PCI domain-containing protein (GLYMA_17G127100), Glycine max

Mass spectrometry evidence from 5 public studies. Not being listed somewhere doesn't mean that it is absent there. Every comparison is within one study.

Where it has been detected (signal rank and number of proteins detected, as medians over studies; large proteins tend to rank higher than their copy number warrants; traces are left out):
* root	no. 600 of 5500 (1 study)
* leaf	no. 1000 of 4500 (2 studies, 660 to 1300)
* radicle	no. 850 of 3100 (1 study)
* tofu	no. 830 of 1300 (1 study)

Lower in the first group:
* first trifoliate leaves of soybean (Williams 82) seedlings grown hydroponically | low phosphate vs high phosphate | 1.9x (n=3)